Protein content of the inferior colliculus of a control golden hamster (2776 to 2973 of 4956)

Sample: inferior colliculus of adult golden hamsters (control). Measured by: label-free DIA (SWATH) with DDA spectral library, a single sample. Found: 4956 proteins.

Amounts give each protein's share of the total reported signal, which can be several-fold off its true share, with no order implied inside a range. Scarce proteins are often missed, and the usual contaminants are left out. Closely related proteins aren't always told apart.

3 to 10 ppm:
gene or accession	accession	name
A0A1U7Q7J5	A0A1U7Q7J5	
A0A1U7Q9T1	A0A1U7Q9T1	
A0A1U7QE65	A0A1U7QE65	
A0A1U7QM87	A0A1U7QM87	
A0A1U7QNF7	A0A1U7QNF7	
A0A1U7QQH1	A0A1U7QQH1	
A0A1U7QUR5	A0A1U7QUR5	
A0A1U7QWB6	A0A1U7QWB6	
A0A1U7QYC2	A0A1U7QYC2	
A0A1U7R036	A0A1U7R036	
A0A1U7R2R1	A0A1U7R2R1	
A0A1U7R5I7	A0A1U7R5I7	
A0A1U7RH19	A0A1U7RH19	
A0A1U7RIJ1	A0A1U7RIJ1	
A0A1U8BZP4	A0A1U8BZP4	
A0A1U8CGB1	A0A1U8CGB1	
A0A1U8CI77	A0A1U8CI77	
A0A1U8CNV5	A0A1U8CNV5	
A0A1U8D1C5	A0A1U8D1C5	
A0A1U8D1I6	A0A1U8D1I6	
A0A1U8D230	A0A1U8D230	
A0A3Q0CD74	A0A3Q0CD74	
A0A3Q0CDJ1	A0A3Q0CDJ1	
A0A3Q0CE97	A0A3Q0CE97	
A0A3Q0CJJ6	A0A3Q0CJJ6	
A0A3Q0CJR0	A0A3Q0CJR0	
A0A3Q0CKS1	A0A3Q0CKS1	
A0A3Q0CLZ0	A0A3Q0CLZ0	
A0A3Q0CM86	A0A3Q0CM86	
A0A3Q0CML7	A0A3Q0CML7	
A0A3Q0CMU2	A0A3Q0CMU2	
A0A3Q0CNQ0	A0A3Q0CNQ0	
A0A3Q0CNX4	A0A3Q0CNX4	
A0A3Q0CRI0	A0A3Q0CRI0	
A0A3Q0CRK6	A0A3Q0CRK6	
A0A3Q0CRT8	A0A3Q0CRT8	
A0A3Q0CS80	A0A3Q0CS80	
A0A3Q0CSC6	A0A3Q0CSC6	
A0A3Q0CSW8	A0A3Q0CSW8	
A0A3Q0CTG8	A0A3Q0CTG8	
A0A3Q0CTJ3	A0A3Q0CTJ3	
A0A3Q0CTK1	A0A3Q0CTK1	
A0A3Q0CUX9	A0A3Q0CUX9	
A0A3Q0CV83	A0A3Q0CV83	
A0A3Q0CVL6	A0A3Q0CVL6	
A0A3Q0CVS6	A0A3Q0CVS6	
A0A3Q0CW84	A0A3Q0CW84	
A0A3Q0CWD6	A0A3Q0CWD6	
A0A3Q0CZ10	A0A3Q0CZ10	
A0A3Q0CZ94	A0A3Q0CZ94	
A0A3Q0CZL7	A0A3Q0CZL7	
A0A3Q0D096	A0A3Q0D096	
A0A3Q0D2L9	A0A3Q0D2L9	
A0A3Q0D499	A0A3Q0D499	
A0A3Q0D4H9	A0A3Q0D4H9	
A0A3Q0D514	A0A3Q0D514	
A0A3Q0D623	A0A3Q0D623	
A0A3Q0D6N7	A0A3Q0D6N7	
A0A3Q0D6Y9	A0A3Q0D6Y9	
A0A3Q0D885	A0A3Q0D885	
A0A3Q0D8E9	A0A3Q0D8E9	
A0A3Q0D8J0	A0A3Q0D8J0	
A0A3Q0DA02	A0A3Q0DA02	
A0A3Q0DA31	A0A3Q0DA31	
A0A3Q0DAY5	A0A3Q0DAY5	
A0A3Q0DBG7	A0A3Q0DBG7	
A0A3Q0DEW2	A0A3Q0DEW2	
A0A3Q0DHA0	A0A3Q0DHA0	
Aacs	A0A1U7QTM9	Acetoacetyl-CoA synthetase
Aamdc	A0A1U7QSU3	Mth938 domain-containing protein
Abcc8	A0A1U7R319	ATP-binding cassette sub-family C member 8
Abcd2	A0A1U7Q9N3	ATP-binding cassette sub-family D member 2
Acbd3	A0A1U7QZY3	Golgi resident protein GCP60
Akap7	A0A1U7QGX3	A-kinase anchor protein 18
Aldh1l2	A0A1U7R1M1	10-formyltetrahydrofolate dehydrogenase
Als2	A0A1U7QBY6	Alsin
Ankrd13d	A0A1U7Q2V7	Ankyrin repeat domain-containing protein 13D isoform X4
Ap3b1	A0A1U7QE25	AP-3 complex subunit beta
Araf	A0A3Q0CE13	non-specific serine/threonine protein kinase
Arsa	A0A1U7Q402	Arylsulfatase A
Atat1	A0A1U7QX03	Alpha-tubulin N-acetyltransferase 1
Brinp2	A0A1U7QNM4	BMP/retinoic acid-inducible neural-specific protein 2
Cav1	A0A1U7R4Q2	Caveolin
Ccdc51	A0A1U7QUL8	Coiled-coil domain-containing protein 51
Cdc5l	A0A1U7QHF9	Cell division cycle 5-like protein
Cdh19	A0A1U7QQT6	Cadherin-19
Cers1	A0A1U7R2L6	Ceramide synthase 1 isoform X1
Chmp4b	A0A1U7R011	Charged multivesicular body protein 4b
Chtop	A0A3Q0D6B1	Chromatin target of PRMT1 protein
Ciapin1	A0A1U8CH10	Anamorsin
Clvs2	A0A1U7Q3I2	Clavesin-2
Cmbl	A0A1U7QDV0	Carboxymethylenebutenolidase homolog
Cog5	A0A1U7QZD9	Conserved oligomeric Golgi complex subunit 5
Commd4	A0A1U7QYB5	COMM domain-containing protein 4 isoform X1
Coro6	A0A1U7QE36	Coronin
Cth	A0A1U8CGI9	Cystathionine gamma-lyase
Cttnbp2	A0A1U7R799	Cortactin-binding protein 2
DES	P02541	Desmin
Desi1	A0A1U7Q7V0	Desumoylating isopeptidase 1
Dguok	A0A1U7QN75	Deoxyguanosine kinase, mitochondrial isoform X1
Dip2c	A0A1U7QDU8	Disco-interacting protein 2 homolog C isoform X4
Dpp7	A0A1U7QYH3	Dipeptidyl peptidase 2
Eef1e1	A0A1U7QFB6	Eukaryotic translation elongation factor 1 epsilon-1
Eipr1	A0A1U7QMG8	EARP and GARP complex-interacting protein 1
Emc2	A0A1U7QTE1	ER membrane protein complex subunit 2
Enpp5	A0A1U8BTD4	Ectonucleotide pyrophosphatase/phosphodiesterase family member 5
Ero1a	A0A1U7RF02	ERO1-like protein alpha
Fads2	A0A1U7Q654	Acyl-CoA 6-desaturase
Fam241b	A0A3Q0CT73	Protein FAM241B
Gcc2	A0A1U7Q6J4	GRIP and coiled-coil domain-containing protein 2
Gfpt1	A0A1U7Q6U3	glutamine--fructose-6-phosphate transaminase (isomerizing)
Gga3	A0A1U7QB07	ADP-ribosylation factor-binding protein GGA3 isoform X2
Gmpr2	A0A1U7REQ2	GMP reductase
Gpc1	A0A1U7QMX5	Glypican-1
Gria4	A0A1U7QN31	Glutamate receptor
Grm7	A0A1U7QEZ0	Metabotropic glutamate receptor 7 isoform X2
Guf1	A0A1U7QTH9	Translation factor GUF1, mitochondrial isoform X1
H6pd	A0A1U8CAQ3	GDH/6PGL endoplasmic bifunctional protein
Hace1	A0A1U7QE96	E3 ubiquitin-protein ligase HACE1
Hax1	A0A1U7R3G4	HCLS1-associated protein X-1
Hcn1	A0A1U7R7U3	Potassium/sodium hyperpolarization-activated cyclic nucleotide-gated channel 1
Hectd3	A0A1U7Q7S7	E3 ubiquitin-protein ligase HECTD3
Hnrnpul1	A0A1U8CNE5	Heterogeneous nuclear ribonucleoprotein U-like protein 1 isoform X1
Hs1bp3	A0A1U7R1J4	HCLS1-binding protein 3
Hspa13	A0A1U7Q918	Heat shock 70 kDa protein 13
Itpr1	A0A1U7Q3N1	Inositol 1,4,5-trisphosphate receptor
Kif3b	A0A1U7QU83	Kinesin-like protein
Lamtor5	A0A1U7QD97	Ragulator complex protein LAMTOR5
LOC101830200	A0A1U7Q722	Cytochrome c oxidase assembly factor 6 homolog
LOC101834130	A0A1U8CNZ5	Disabled homolog 2-interacting protein isoform X3
LOC101837226	A0A1U8BUK7	Immunity-related GTPase family M protein 1 isoform X3
LOC101839247	A0A1U7R4E3	Magnesium-dependent phosphatase 1
LOC101839653	A0A1U7QR45	Protein mago nashi homolog 2
Lrrc4b	A0A1U7RAS4	LOW QUALITY PROTEIN: leucine-rich repeat-containing protein 4B
Lyrm7	A0A1U7QK97	Complex III assembly factor LYRM7
Mettl26	A0A1U7R890	Methyltransferase-like 26
Mrpl9	A0A1U7QX52	Large ribosomal subunit protein bL9m
Mrps15	A0A1U7QRB0	Small ribosomal subunit protein uS15m
Mrps22	A0A1U7R4B8	28S ribosomal protein S22, mitochondrial
Mrps30	A0A1U7RA25	39S ribosomal protein S30, mitochondrial
Myl6b	A0A1U8CJE7	Myosin light chain 6B
Ncln	A0A1U7QXS4	Nicalin
Neo1	A0A1U7Q5C4	Neogenin
Nploc4	A0A1U7QD53	Nuclear protein localization protein 4 homolog
Nptx1	A0A1U7QD68	Neuronal pentraxin-1
Nptxr	A0A3Q0CEV1	Neuronal pentraxin receptor
Nt5c3b	A0A1U7R744	5'-nucleotidase
Ntrk3	A0A1U7QFB5	Tyrosine-protein kinase receptor
Numbl	A0A1U7R3B7	Numb-like protein
Ociad2	A0A1U8CAL9	OCIA domain-containing protein 2
Olfm2	A0A1U7QT73	Noelin-2 isoform X2
Pacsin3	A0A1U7QFD2	Protein kinase C and casein kinase substrate in neurons protein 3
Pals1	A0A1U7QFG9	Protein PALS1
Papss1	A0A1U7RA35	Bifunctional 3'-phosphoadenosine 5'-phosphosulfate synthase 1
Pbdc1	A0A1U8CR60	Protein PBDC1 isoform X3
Pdcd4	A0A1U8C8H3	Programmed cell death protein 4
Pef1	A0A1U7QUY3	Peflin
Pex14	A0A1U7R4P2	Peroxisomal membrane protein PEX14
Pgm2	A0A1U7QI58	Phosphoglucomutase-2
Pip4p1	A0A1U7R4T8	Phosphatidylinositol-4,5-bisphosphate 4-phosphatase
Plbd2	A0A1U7QTX0	Phospholipase B-like
Plekha6	A0A1U7QGF0	Pleckstrin homology domain-containing family A member 6 isoform X4
Pnck	A0A1U7R3W7	Calcium/calmodulin-dependent protein kinase type 1B
Polr2b	A0A1U7R4C7	DNA-directed RNA polymerase subunit beta
Ppat	A0A1U7R702	Amidophosphoribosyltransferase
Ppm1e	A0A1U7QMB6	Protein phosphatase 1E
Ppp2r2c	A0A1U7Q4S0	Serine/threonine-protein phosphatase 2A 55 kDa regulatory subunit B
Prkab1	A0A1U7QTV5	5'-AMP-activated protein kinase subunit beta-1
Psme3	A0A1U7QP48	Proteasome activator complex subunit 3
Rab33a	A0A1U7R0D7	small monomeric GTPase
RCC1	P23800	Regulator of chromosome condensation
Rdh14	A0A1U7QTZ4	Retinol dehydrogenase 14
Rin3	A0A1U7QL67	Ras and Rab interactor 3 isoform X1
Rtn4ip1	A0A1U7QUE4	NAD(P)H oxidoreductase RTN4IP1, mitochondrial
Selenoo	A0A1U7Q7X4	Selenoprotein O
Sez6l2	A0A1U7Q6S0	Seizure 6-like protein 2
Sf1	A0A1U7Q2U0	Splicing factor 1
Slc2a13	A0A1U7Q404	Proton myo-inositol cotransporter
Smpd1	A0A1U7RHN2	Sphingomyelin phosphodiesterase
Spire1	A0A1U7QAG7	Protein spire homolog 1 isoform X4
Srp54	A0A1U7QWF9	Signal recognition particle 54 kDa protein
Supv3l1	A0A1U7QC92	ATP-dependent RNA helicase SUPV3L1, mitochondrial
Tcerg1	A0A3Q0CI85	Transcription elongation regulator 1
Tfrc	A0A1U7QRP4	Transferrin receptor protein 1
Them6	A0A1U7R439	Protein THEM6
Thsd7a	A0A1U7QU67	Thrombospondin type-1 domain-containing protein 7A
Tomm40l	A0A1U7RFU1	Mitochondrial import receptor subunit TOM40B
Tp53bp1	A0A3Q0CHB0	TP53-binding protein 1
Trpm3	A0A1U7Q2R5	Transient receptor potential cation channel subfamily M member 3
Txn2	A0A1U8BGX7	Thioredoxin, mitochondrial
Uap1l1	A0A1U7QQ69	UDP-N-acetylhexosamine pyrophosphorylase-like protein 1
Ube2z	A0A1U7QYU0	Ubiquitin-conjugating enzyme E2 Z
Ube3c	A0A1U7R9U4	Ubiquitin-protein ligase E3C
Ufc1	A0A1U7RI62	Ubiquitin-fold modifier-conjugating enzyme 1
Wasf1	A0A1U7QJ19	Wiskott-Aldrich syndrome protein family member
Washc4	A0A1U7RBQ6	WASH complex subunit 4 isoform X1
Wdr54	A0A1U8C5G1	WD repeat-containing protein 54 isoform X1
Zadh2	A0A1U7QG90	15-oxoprostaglandin 13-reductase